## VLDLR (Very low-density lipoprotein receptor) in Homo sapiens

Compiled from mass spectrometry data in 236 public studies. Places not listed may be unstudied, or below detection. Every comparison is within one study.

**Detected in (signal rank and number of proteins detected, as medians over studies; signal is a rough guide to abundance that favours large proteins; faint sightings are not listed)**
* ARPE-19 cells — #840 of 8300 (1 study)
* NALM-6 cells — #970 of 8100 (1 study)
* UPMM2 cells — #640 of 3000 (1 study)
* urothelial cells (Homo sapiens with BK polyomavirus) — #1100 of 7500 (1 study)
* urothelial cells — #1100 of 7500 (1 study)
* proximal tubular epithelial cells — #1100 of 6400 (1 study)
* U251 cells — #1000 of 5400 (3 studies, 660 to 4000)
* heart left ventricle — #1100 of 5500 (3 studies, 580 to 1500)
* renal proximal tubular epithelial cells (Homo sapiens with BK polyomavirus) — #1300 of 7500 (1 study)
* renal proximal tubular epithelial cells — #1300 of 7500 (1 study)
* astrocytes — #1100 of 5600 (1 study)
* left ventricle myocardium — #790 of 2700 (1 study)
* astrocytes (Homo sapiens with Human immunodeficiency virus 1 with Severe acute respiratory syndrome coronavirus 2) — #1200 of 5600 (1 study)
* MEL202 R625G-DEG cells — #1400 of 7900 (1 study)
* astrocytes (Homo sapiens with Severe acute respiratory syndrome coronavirus 2) — #1300 of 5600 (1 study)
* A-498 cells — #1500 of 7400 (1 study)
* neuroepithelial stem cells — #1000 of 3200 (1 study)
* right ventricle myocardium — #950 of 2600 (1 study)
* D283 Med cells — #1800 of 9600 (1 study)
* UPMM3 cells — #1100 of 3200 (1 study)
* aqueous humor — #750 of 1500 (2 studies, 510 to 980)
* umbilical vein endothelial cells — #1700 of 6500 (1 study)
* oocytes — #980 of 1900 (1 study)
* iPSC-derived astrocytes (Homo sapiens with JC polyomavirus) — #2000 of 7600 (1 study)
* retinal pigment epithelium — #1900 of 7100 (1 study)
* left ventricle — #1700 of 5000 (5 studies, 1500 to 2200)
* HK-2 cells (Homo sapiens with Severe acute respiratory syndrome coronavirus 2) — #1600 of 4300 (1 study)
* germinal vesicle oocytes — #1900 of 6000 (1 study)
* interventricular septum — #2000 of 5400 (1 study)
* THP-1 cells — #2000 of 5500 (8 studies, middle half 1600 to 2800)
* right atrium — #2000 of 5200 (2 studies, 1700 to 2300)
* stem cell-derived islets — #1900 of 4700 (1 study)
* myocardium — #1500 of 2800 (1 study)
* iPSC-derived neural cells — #2600 of 8300 (1 study)
* left atrium — #2100 of 5300 (1 study)
* granulosa cells — #2000 of 4600 (3 studies, 1600 to 2400)
* KM12SM cells — #2500 of 6700 (1 study)
* skeletal muscle — #2200 of 4900 (2 studies, 1100 to 3200)
* LM2 cells — #2700 of 7400 (1 study)
* A549-hACE2 cells (Homo sapiens with Severe acute respiratory syndrome coronavirus 2) — #2600 of 6700 (1 study)
* embryoid bodies — #2700 of 7200 (1 study)
* A549-hACE2 cells — #2600 of 6700 (1 study)
* placenta barrier model — #2700 of 7000 (1 study)
* iPSC-derived dopaminergic neurons — #3100 of 8800 (1 study)
* dermal fibroblasts — #2500 of 5800 (2 studies, 2400 to 2600)
* kidney tubular epithelial cells — #3200 of 9200 (1 study)
* RS4;11 cells — #2600 of 5800 (1 study)
* heart — #2300 of 4300 (2 studies)
* HT-1080 cells — #3200 of 8500 (2 studies, 2500 to 4000)
* Hs 578T cells — #2700 of 5800 (1 study)
* THP-1 macrophages (Homo sapiens with Vaccinia virus) — #3000 of 7200 (1 study)
* glioma stem cells — #3400 of 8500 (2 studies, 2600 to 4200)
* foreskin fibroblasts — #3100 of 7200 (1 study)
* right atrial appendage — #2300 of 3900 (1 study)
* RCC4 cells — #3000 of 6300 (1 study)
* subcutaneous adipose tissue — #2600 of 4800 (2 studies)
* HFFF-TERT fibroblasts (Homo sapiens with Human betaherpesvirus 5) — #3300 of 7800 (1 study)
* iPSC-derived astrocytes — #3100 of 6800 (3 studies, 1400 to 3500)
* VCaP cells — #3200 of 7100 (1 study)
* BeWo b30 cells — #2400 of 4000 (1 study)
* A549-ACE2 cells — #3000 of 6300 (1 study)
* iPSC-derived cortical neurons — #2600 of 4600 (1 study)
* cortical organoids — #2900 of 5500 (2 studies, 2300 to 3400)
* iPSC-derived cardioids — #2600 of 4600 (1 study)
* BT-20 cells — #3500 of 8100 (1 study)
* Jurkat cells — #3200 of 6700 (8 studies, middle half 2500 to 3600)
* A549-ACE2 cells (Homo sapiens with Severe acute respiratory syndrome coronavirus 2) — #3200 of 6300 (1 study)
* iPSC-derived cardiomyocytes — #3400 of 6400 (4 studies, 590 to 3900)
* glioblastoma cells — #4000 of 8700 (2 studies, 2900 to 5100)
* A549 cells — #3700 of 7300 (8 studies, middle half 2700 to 5300)
* iPSC-derived cardiac cells — #3600 of 6800 (1 study)
* MV4-11 cells — #3600 of 6700 (3 studies, 3400 to 4000)
* U2OS cells — #3800 of 7400 (3 studies, 2200 to 4900)
* mesenchymal stem cells — #3500 of 6300 (1 study)
* cerebral organoids — #3700 of 6800 (4 studies, 2600 to 4000)
* hepatic stellate cells — #3600 of 6400 (1 study)
* trophoblast stem cells — #3000 of 4400 (1 study)
* U-87 MG cells — #4200 of 7900 (2 studies, 4100 to 4200)
* HAP1 cells — #4000 of 7100 (3 studies, 3500 to 4500)
* anterior lens capsule — #3500 of 5500 (1 study)
* SW480 cells — #4000 of 6900 (3 studies, 2800 to 5600)
* endothelial colony forming cells — #4400 of 8300 (1 study)
* PLB-985 cells — #3700 of 5900 (1 study)
* iPSC-derived neurons — #4000 of 6600 (1 study)
* ML-2 cells — #3800 of 5800 (1 study)
* U937 cells — #3800 of 5800 (2 studies, 2600 to 5100)
* prefrontal cortex — #4700 of 8500 (1 study)
* embryonic stem cells — #4900 of 9300 (2 studies)
* valve interstitial cells — #4500 of 7600 (1 study)
* ovarian clear cell carcinoma cells — #4000 of 6100 (1 study)
* thoracic aorta — #4300 of 6800 (1 study)
* iPSC-derived retinal pigment epithelium — #4600 of 7600 (1 study)
* COR-L24 cells — #4900 of 8500 (1 study)
* A549 cells (Homo sapiens with Influenza A virus) — #5000 of 8800 (2 studies, 4200 to 5700)
* SaOS-2 cells — #4400 of 7000 (1 study)
* iPS cells — #4500 of 7100 (2 studies, 3000 to 6000)
* HEK293T cells — #4700 of 7800 (1 study)
* T-ALL cells — #4700 of 7500 (1 study)
* induced pluripotent stem cells — #4800 of 7700 (6 studies, 2300 to 5800)
* KBM-7 cells — #4800 of 7500 (1 study)
* mesangial cells — #4500 of 6800 (1 study)
* bone marrow mesenchymal stem cells — #4700 of 7100 (1 study)
* OVCAR-3 cells — #5200 of 8700 (2 studies, 4100 to 6200)
* cancer cell lines — #4800 of 7300 (1 study)
* SK-MEL-28 cells — #5800 of 11000 (1 study)
* MDA-MB-231 cells — #5400 of 9300 (3 studies, 2000 to 6300)
* KM12C cells — #4600 of 6800 (1 study)
* HepG2 cells — #5300 of 8700 (2 studies, 4000 to 6500)
* articular chondrocytes — #4800 of 7200 (1 study)
* HEK293 cells — #4900 of 7500 (5 studies, 4200 to 6100)
* iPSC-derived endothelial cells — #4700 of 6700 (1 study)
* 1321N1 cells — #6000 of 11000 (1 study)
* BT-549 cells — #5000 of 7500 (1 study)
* NCI-H660 cells — #5700 of 9500 (1 study)
* osteosarcoma cells — #4900 of 7100 (1 study)
* MDA-MB-468 cells — #6100 of 11000 (1 study)
* blood outgrowth endothelial cells — #5500 of 8300 (1 study)
* SH-SY5Y cells — #5800 of 9400 (2 studies, 5700 to 6000)
* Huh7 cells — #6500 of 9800 (3 studies, 3600 to 6600)
* LS180 cells — #7600 of 11000 (1 study)

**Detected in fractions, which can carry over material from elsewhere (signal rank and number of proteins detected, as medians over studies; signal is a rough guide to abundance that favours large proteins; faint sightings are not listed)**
* Man-13 embryonic stem cells, culture medium — #58 of 2300 (1 study)
* THP-1 cells, cell surface — #50 of 540 (1 study)
* cerebrospinal fluid, bead-enriched fraction — #140 of 1500 (1 study)
* metastatic melanoma tissue, extracellular vesicles — #330 of 6000 (1 study)
* JEG-3 cells, extracellular vesicles — #180 of 1600 (1 study)
* JEG-3 cells, extracellular vesicles (Homo sapiens with Zika virus) — #270 of 1600 (1 study)
* BEL-1 cells, cell surface — #330 of 2300 (1 study)
* iPSC-derived astrocytes, culture medium — #390 of 3100 (1 study)
* hippocampus, RIPA buffer extract — #530 of 4200 (1 study)
* SW480 cells, culture medium — #610 of 5100 (1 study)
* adipocytes, extracellular vesicles — #260 of 920 (1 study)
* HEK293T cells, extracellular vesicles — #440 of 2500 (1 study)
* MIA PaCa-2 cells, cell surface — #320 of 1300 (1 study)
* PC-3 cells, extracellular vesicles — #540 of 3600 (1 study)
* MDA-MB-468 cells, culture medium — #470 of 2400 (1 study)
* A549 cells, early endosomes (Homo sapiens with Influenza A virus) — #940 of 7400 (1 study)
* ARPE-19 cells, early endosomes — #570 of 2600 (1 study)
* SUP-B15 cells, cell surface — #560 of 2300 (1 study)
* NBL-S cells, plasma membrane — #840 of 4800 (1 study)
* SEM cells, cell surface — #600 of 2400 (1 study)
* LNCaP cells, extracellular vesicles — #790 of 3800 (1 study)
* iPSC-derived astrocytes, extracellular vesicles (Homo sapiens with JC polyomavirus) — #760 of 3600 (1 study)
* hippocampus, lysis buffer extract — #860 of 4300 (1 study)
* ASC52telo cells, extracellular vesicles — #820 of 3700 (1 study)
* iPSC-derived astrocytes, extracellular vesicles — #840 of 3600 (1 study)
* IMR-5 cells, plasma membrane — #1100 of 4500 (1 study)
* colorectal cancer organoids, culture medium — #1000 of 3700 (1 study)
* A549 cells, late endosomes (Homo sapiens with Influenza A virus) — #1700 of 7200 (1 study)

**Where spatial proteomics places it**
* endoplasmic reticulum lumen (UniProt gives cell membrane and membrane) — HEK293 cells
* plasma membrane — iNeurons

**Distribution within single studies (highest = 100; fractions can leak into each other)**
* biliary tract cancer cell lines 100, kidney cancer cell lines 39, endometrium cancer cell lines 33, central nervous system cancer cell lines 27, down to autonomic ganglia cancer cell lines 4
* BT-549 cells 100, HCC70 cells 75, HCC1569 cells 50, MCF7 cells 45, down to SK-BR-3 cells 23
* CAL-51 cells 100, HCC1143 cells 26, BT-20 cells 21, HCC1419 cells 18, down to T47D cells 8
* HCC2157 cells 100, BT-549 cells 85, MDA-MB-231 cells 52, SUM185PE cells 48, down to HCC1937 cells 29
* induced pluripotent stem cells 100, HT-29 cells 9, RKO cells 4
* BEL-1 cells cell surface 100, SUP-B15 cells cell surface 63, SEM cells cell surface 55, RS4;11 cells cell surface 12, down to TOM-1 cells cell surface 1
* RS4;11 cells 100, MV4-11 cells 55, ML-2 cells 42, PLB-985 cells 41, down to SIG-M5 cells 8
* Kasumi-10 cells 100, NALM-6 cells 93, DND-41 cells 70, Kasumi-2 cells 70, down to COG-LL-394h cells 10
* white adipose tissue 100, adipocytes 87, stromal vascular fraction 29
* U2OS cells 100, RPE1 cells 48, HEK293T cells 16, HCT116 cells 3
* SNU-182 cells 100, HLE cells 65, HuH-1 cells 26, HLF cells 26, down to HuH-6 cells 3
* SNU-182 cells 100, HLE cells 65, HuH-1 cells 26, HLF cells 26, down to PH5CH-LTm cells 2
* astrocytes 100
* astrocytes membranes 100, GIN28 cells membranes 38

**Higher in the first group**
* human A375 melanoma cells; riboflavin-deficient vs 1 µM riboflavin medium, 144 h: 1.7-fold (n=5)
* human ASC/TERT1 adipose-derived mesenchymal stem cells carrying an empty vector; osteogenic induction for 14 days vs growth medium (day 0), mock control cells: 3-fold (n=3)
* human ASC/TERT1 adipose-derived mesenchymal stem cells carrying a control shRNA vector; osteogenic induction for 14 days vs growth medium (day 0), control shRNA cells: 3.2-fold (n=3)
* 10-week cortical organoids differentiated from human induced pluripotent stem cells vs human induced pluripotent stem cells (UCLiOO017-A-1 line); cortical organoids (IDMA medium) vs undifferentiated iPSCs: 1.7-fold (n=3)
* cultured human cells (FamC set); Torin plus CK2 inhibitor vs Torin alone: 1.4-fold (n=4)
* human neural stem cells differentiated in culture for 14 days vs human neural stem cells in culture; 14 days of differentiation (PBS) vs undifferentiated: 1.5-fold (n=3)
* human HCC827 lung adenocarcinoma cells; gefitinib-resistant HCC827/GR vs parental HCC827: 4.1-fold (n=3)
* human HEK cells with inducible His-tagged SPG7; doxycycline-induced SPG7 E409Q vs uninduced (DMSO): 2.4-fold (n=5)
* human HepG2 cells; JMJD5 knockout vs wild type: 1.5-fold (n=3)
* human Huh7 hepatoma cells; 10 mM FAC vs untreated: 1.9-fold (n=4)
* human Huh7 hepatoma cells; 10 mM FAC with copper vs untreated: 2.1-fold (n=4)
* proliferative early-passage human IMR90 lung fibroblasts; DMAG-17 (3 days) vs untreated: 3.9-fold (n=3)
* proliferative early-passage human IMR90 lung fibroblasts; serum starvation (0.01% FBS, 1 day) vs complete medium: 3.6-fold (n=3)
* human iPSC-derived cells carrying doxycycline-inducible NGN2, cultured feeder-free; day 7 of neuronal induction vs undifferentiated iPSCs: 3.7-fold (n=3)
* human iPSC-derived cells carrying doxycycline-inducible NGN2, cultured feeder-free; day 14 of neuronal induction vs undifferentiated iPSCs: 2.9-fold (n=3)
* human induced pluripotent stem cells differentiated into keratinocytes in culture; day 17 of differentiation vs day 0: 1.9-fold (n=5)
* human KOLF2.1J iPSCs differentiated into neurons in culture; day 7 of neuronal differentiation vs undifferentiated iPSCs: 2-fold (n=5)
* human KOLF2.1J iPSCs differentiated into neurons in culture; day 10 of neuronal differentiation vs undifferentiated iPSCs: 1.8-fold (n=5)
* human KOLF2.1J iPSCs differentiated into neurons in culture; day 14 of neuronal differentiation vs undifferentiated iPSCs: 1.9-fold (n=5)
* human Ff-I01 iPSCs differentiated into hepatocyte-like cells in 2D culture; day 4 of differentiation vs day 0 iPSCs: 2.8-fold (n=2)
* human Ff-I01 iPSCs differentiated into hepatocyte-like cells in 2D culture; day 7 of differentiation vs day 0 iPSCs: 1.9-fold (n=3)
* human JMSU1 bladder cancer cells; erdafitinib-resistant vs parental: 2.3-fold (n=3)
* human K029A melanoma cells; pitavastatin (24 h) vs DMSO, in BRAF-inhibitor resistant cells: 2.8-fold (n=3)
* lysosomes isolated by Lyso-IP from human K562 CRISPRi cells (total lysosomal extract); MYLIP knockdown vs non-targeting control: 3.9-fold (n=3)
* lysosomes isolated by Lyso-IP from human K562 CRISPRi cells (total lysosomal extract); ATP6V1E1 knockdown vs non-targeting control: 13-fold (n=3)
* human LNCaP cells grown in charcoal-stripped serum medium; 10 nM R1881 vs ethanol vehicle: 2.7-fold (n=3)
* human LNCaP cells; compound T (48 h) vs DMSO: 1.6-fold (n=3)
* membrane proteins from human lung adenocarcinoma cell lines; CL1-5 cell line vs CL1-0 cell line: 1.6-fold (n=3)
* early-stage non-small cell lung cancer tumours; large cell neuroendocrine carcinoma vs adenocarcinoma: 1.6-fold (n=10)
* human MDA-MB-231 breast cancer cells; palbociclib (7 days) vs DMSO, in serum-containing medium: 2.5-fold (n=2)
* human MDA-MB-231 breast cancer cells; palbociclib (7 days) vs DMSO, serum-free medium for the last 24 h: 1.4-fold (n=3)
* primary human myotubes differentiated in culture from skeletal muscle myoblasts in serum-free medium; day 10 vs day 1 of differentiation, with IGF1: 1.7-fold (n=4)
* human ReNcell neural stem cells differentiated into neurons; day 3 vs day 0 of neuronal induction, 2D culture: 2.8-fold (n=2)
* human ReNcell neural stem cells differentiated into neurons; day 8 vs day 0 of neuronal induction, 2D culture: 4-fold (n=2)
* human ReNcell neural stem cells differentiated into neurons; day 18 vs day 0 of neuronal induction, 2D culture: 4.8-fold (n=2)
* human ReNcell neural stem cells differentiated into neurons; day 3 vs day 0 of neuronal induction, 3D culture: 2.1-fold (n=2); this study has 2 more such comparisons
* human induced pluripotent stem cell-derived retinal pigment epithelium monolayers; 48 h after enzymatic dissociation vs undissociated monolayer: 1.3-fold (n=3)
* human SH-SY5Y neuroblastoma cells; heterozygous USP7 knockout vs wild type, differentiated: 2.1-fold (n=3)
* human SH-SY5Y neuroblastoma cells; retinoic acid in 10% FBS for 6 days vs undifferentiated: 2.7-fold (n=3)
* human SH-SY5Y neuroblastoma cells; differentiation for 10 days vs undifferentiated, wild type: 4.7-fold (n=3)
* human SW1222 colorectal cancer cells; hypoxia vs normoxia, both at pH 7.4: 3-fold (n=3)
* human SW1222 colorectal cancer cells; hypoxia vs normoxia, both at pH 6.4: 5-fold (n=3)
* human SW1222 colorectal cancer cells; acidic pH 6.4 vs pH 7.4, both in hypoxia: 1.8-fold (n=3)
* culture supernatant of human THP-1 cells; TNF plus cycloheximide (4 h) vs before treatment: 13-fold (n=4)
* culture supernatant of human THP-1 cells; TNF plus cycloheximide (24 h) vs before treatment: 2.5-fold (n=4)
* human U2OS cells; EL133 vs DMSO: 1.6-fold (n=4)
* human U2OS cells; Bardoxolone vs DMSO: 1.8-fold (n=4)

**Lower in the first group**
* human oocytes and preimplantation embryos from clinically discarded material; 2-cell embryo vs germinal vesicle oocyte: 43-fold (n=2)
* human A549 lung epithelial cells; A. baumannii outer membrane vesicles (100 μg/ml, 3 h) vs PBS: 1.3-fold (n=5)
* human ALL-SIL T-cell acute lymphoblastic leukemia cells; triciribine (6 h) vs DMSO (6 h): 1.3-fold (n=4)
* surgically resected breast tissue from patients with triple-negative breast cancer; triple-negative breast tumor vs matched adjacent non-tumor tissue: 6.3-fold (n=9)
* human neocortex-derived neuroepithelial stem cell cultures; 30 days of differentiation vs undifferentiated stem cells: 7.6-fold (n=3)
* human neocortex-derived neuroepithelial stem cell cultures; 60 days of differentiation vs undifferentiated stem cells: 9.4-fold (n=3)
* human neocortex-derived neuroepithelial stem cell cultures; 90 days of differentiation vs undifferentiated stem cells: 12-fold (n=3)
* human neocortex-derived neuroepithelial stem cell cultures; 120 days of differentiation vs undifferentiated stem cells: 4.2-fold (n=2)
* human HCCLM3 hepatocellular carcinoma cells; TGFB1 (10 ng/mL, 48 h) vs untreated: 4.6-fold (n=3)
* human HEK293 wild-type cells; hypoxia (1% O2, 1 week) vs normoxia (21% O2): 2.1-fold (n=3)
* human HEK293T cells; MG132 vs DMSO in complete medium: 2-fold (n=4)
* human HEK293T cells; MLN4924 vs DMSO in complete medium: 1.9-fold (n=4)
* human HEK293T cells; MG132 vs DMSO in cysteine-free medium: 3.7-fold (n=4)
* human HEK293T cells; MLN4924 vs DMSO in cysteine-free medium: 2.2-fold (n=4)
* human HT-1080 fibrosarcoma cells; elesclomol with CuCl2 vs vehicle (DMSO): 1.8-fold (n=3)
* human IMR90 lung fibroblasts; replicative senescence vs proliferative: 2-fold (n=4)
* human IMR90 lung fibroblasts; replicative senescence vs proliferative, both treated with 8 uM Bortezomib for 4 h: 1.7-fold (n=4)
* induced hepatocytes differentiated from human iPSCs in culture vs human induced pluripotent stem cells; induced hepatocytes vs iPSCs, both control: 1.9-fold (n=5)
* H9 human embryonic stem cells differentiating into induced neurons by NGN2 induction; day 1 vs day 0 of neuronal differentiation: 1.7-fold (n=2)
* H9 human embryonic stem cells differentiating into induced neurons by NGN2 induction; day 2 vs day 0 of neuronal differentiation: 6.1-fold (n=2)
* H9 human embryonic stem cells differentiating into induced neurons by NGN2 induction; day 4 vs day 0 of neuronal differentiation: 5.7-fold (n=2)
* H9 human embryonic stem cells differentiating into induced neurons by NGN2 induction; day 6 vs day 0 of neuronal differentiation: 7-fold (n=2); this study has 3 more such comparisons
* human induced pluripotent stem cells differentiated into keratinocytes in culture; passage 0 vs day 17 of differentiation: 3.3-fold (n=5)
* human iPSC-derived (KOLF2.1J) neurons differentiated for 21 days; H1N1 (MOI 5, 5 days) vs mock infection: 1.6-fold (n=3)
* human iPSC-derived (KOLF2.1J) neurons differentiated for 21 days; HSV-1 (MOI 0.1, 5 days) vs mock infection: 1.9-fold (n=3)
* human iPSC-derived (KOLF2.1J) neurons differentiated for 21 days; HSV-1 (MOI 1, 5 days) vs mock infection: 2.6-fold (n=3)
* human Ff-I01 iPSCs differentiated into hepatocyte-like cells in 2D culture; day 11 of differentiation vs day 0 iPSCs: 2.5-fold (n=3)
* human Ff-I01 iPSCs differentiated into hepatocyte-like cells in 2D culture; day 13 of differentiation vs day 0 iPSCs: 2.4-fold (n=3)
* human Ff-I01 iPSCs differentiated into hepatocyte-like cells in 2D culture; day 21 of differentiation vs day 0 iPSCs: 2.4-fold (n=3)
* human Jurkat T cells; activation for 18 h vs unstimulated: 1.8-fold (n=3)
* human K029A melanoma cells; chronic BRAF-inhibitor resistant vs parental, both DMSO-treated: 6.1-fold (n=3)
* human K029A melanoma cells; pitavastatin plus GGPP vs pitavastatin alone, in BRAF-inhibitor resistant cells: 2-fold (n=3)
* serum-free culture medium of human MDA-MB-231 breast cancer cells; palbociclib (7 days) vs DMSO: 1.4-fold (n=3)
* human MM.1S multiple myeloma cells; palbociclib (24 h) vs DMSO: 1.3-fold (n=2)
* human MOLM-14 acute myeloid leukemia cells; crenolanib plus HPI-1 combination vs DMSO control: 2.2-fold (n=3)
* human OV231 ovarian cancer cells; wheldone (1 µM, 24 h) vs DMSO: 1.6-fold (n=3)
* human THP-1 monocytic cells; 40 nM bis-HTE-dd-cGAMP for 18 h vs untreated: 2.3-fold (n=4)
* PMA-differentiated human THP-1 macrophages; MVA infection with cytosine arabinoside (12 h) vs mock-infected (12 h): 1.4-fold (n=2)
* PMA-differentiated human THP-1 macrophages; heat-inactivated MVA (12 h) vs mock-infected (12 h): 1.6-fold (n=2)
* human U1 promonocytic cells latently infected with HIV-1; prostratin vs untreated: 1.4-fold (n=3)
* human U1 promonocytic cells latently infected with HIV-1; DON plus prostratin vs untreated: 1.4-fold (n=3)
* human U937 promonocytic cells; DON plus prostratin vs untreated: 1.3-fold (n=3)

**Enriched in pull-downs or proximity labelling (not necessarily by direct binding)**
* anti-HA Lyso-IP from human ARPE19 cells; TMEM192-HA Lyso-IP of wild type cells vs cells without HA tag: 2.5-fold (n=4)
* anti-FLAG pull-downs from human HEK293 cells; FLAG-ACAD11 pull-down vs empty vector control pull-down: 5-fold (n=5)
* GFP-Trap pull-downs from human HEK293 cells overexpressing EGFP-tagged constructs; EGFP-MAST1 truncation mast27 pull-down vs EGFP alone: quantified only in MAST1 trunc 27 (n=3)
* GFP-Trap pull-downs from human HEK293 cells overexpressing EGFP-tagged constructs; EGFP-MAST1 truncation mast116 pull-down vs EGFP alone: quantified only in MAST1 trunc 116 (n=3)
* cell surface of human 293T cells; biotinylated glycoproteins vs non-biotinylated background, parental cells: 36-fold (n=4)
* streptavidin pull-downs of cell-surface proximity-labelled human MEL562 melanoma cells; TLR7 probe vs IgG control: 7.7-fold (n=3)
* streptavidin pull-downs of newly synthesized extracellular matrix proteins from human NCI-H358 lung carcinoma cells grown in decellularized rat lung scaffolds; Ac4GalNAz-labelled pull-down vs vehicle (DMSO) pull-down: quantified only in scaffold Ac4GalNAz (n=3)
* streptavidin pull-downs from patient-derived glioblastoma culture U3047MG; endocytosed biotinylated capture vs control capture, hypoxia: 3.7-fold (n=3)
* streptavidin pull-downs from patient-derived glioblastoma culture U3017MG; endocytosed biotinylated capture vs control capture, hypoxia: 11-fold (n=3)
* surface-biotinylated proteins from human U-87 MG glioblastoma cells; biotin-labelled surface pull-down vs no-biotin control: quantified only in U87 biotin (n=3)
* streptavidin pull-downs from human U87MG glioma cells; surface-biotinylated capture vs control capture, normoxia: quantified only in Surface normoxia (n=3)
* streptavidin pull-downs from human U87MG glioma cells; surface-biotinylated capture vs control capture, hypoxia: quantified only in Surface hypoxia (n=3)
* streptavidin pull-downs from human U87MG glioma cells; endocytosed biotinylated capture vs control capture, normoxia: quantified only in Endocytosed normoxia (n=3)
* streptavidin pull-downs from human U87MG glioma cells; endocytosed biotinylated capture vs control capture, hypoxia: quantified only in Endocytosed hypoxia (n=3)

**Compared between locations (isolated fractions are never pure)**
* Homo sapiens A549 cells; late vs early endosomes, infected without amphotericin B: 2.1-fold lower (n=3)
* Homo sapiens; primary adipocytes vs stromal vascular fraction: 3-fold higher (n=7)
* Homo sapiens; fibroblasts vs iPSCs: 1.4-fold lower (n=3)
* Homo sapiens; HT-29 cells vs iPSCs: 11-fold lower (n=3)
* extracellular vesicles from conditioned medium of human Jurkat cells; 100,000 g pellet vs 10,000 g pellet: 2.4-fold higher (n=3)
* extracellular vesicles from human MDA-MB-231 breast cancer cells; MoVes vs small EVs: 1.6-fold higher (n=3)
* Homo sapiens; RKO cells vs iPSCs: 25-fold lower (n=3)
* Homo sapiens; whole adipose tissue vs stromal vascular fraction: 3.5-fold higher (n=7)

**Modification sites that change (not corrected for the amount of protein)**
* K828 ubiquitylation (GlyGly on lysine) (P98155): left atrial appendage tissue of patients undergoing cardiac valve surgery; atrial fibrillation vs sinus rhythm: 2-fold higher (n=3)